Thioredoxin-like protein 4B (Txnl4b) in Mus musculus [Q8BUH1]

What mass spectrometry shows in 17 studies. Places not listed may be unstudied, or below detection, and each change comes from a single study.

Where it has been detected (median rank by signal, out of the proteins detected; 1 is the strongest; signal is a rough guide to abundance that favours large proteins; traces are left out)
spinal cord stem cell cultures — rank 2400 of 7700 (1 study)
brown adipose tissue — rank 2900 of 4700 (1 study)
Th17 cells — rank 4100 of 6000 (1 study)
glomerulus — rank 4200 of 6300 (1 study)
blood progenitor cells — rank 4900 of 8300 (1 study)
pluripotent stem cells — rank 4700 of 7000 (1 study)
Th2 cells — rank 4900 of 7200 (1 study)
B cells — rank 5000 of 7500 (1 study)
liver — rank 6000 of 11000 (1 study)
round spermatids — rank 4900 of 7000 (1 study)
kidney — rank 6200 of 11000 (1 study)
bone marrow-derived macrophages — rank 5400 of 7800 (1 study)
cortical neurons — rank 5900 of 8600 (1 study)
brain — rank 6500 of 10000 (2 studies, 6300 to 6700)

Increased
Lrrc58 siRNA B vs scramble siRNA [primary hepatocytes isolated from mouse liver, cultured]: 1.3x (n=5)
4F mini-oocytes (day 21) vs in vivo fully grown oocytes [oocyte-like cells (mini-oocytes) induced in culture from mouse embryonic stem cells vs fully grown oocytes collected from ovaries of mice]: 1.9x (n=3)

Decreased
Compound 27 Elovl1 inhibitor (5 days) vs vehicle [cytoplasmic fraction of bone marrow cells from INR leukemic mice co-cultured with bone marrow endothelial cells]: 1.6x (n=3)
Compound 27 Elovl1 inhibitor (7 days) vs vehicle [membrane fraction of bone marrow cells from INR leukemic mice co-cultured with bone marrow endothelial cells]: 2.5x (n=3)
CMTR1 conditional knockout (Emx1-Cre) vs wild type [hippocampus of 10-week-old male mice]: 1.4x (n=4)
early pachytene vs zygotene spermatocytes [sorted male germ cells from mouse testis]: 1.7x (n=3)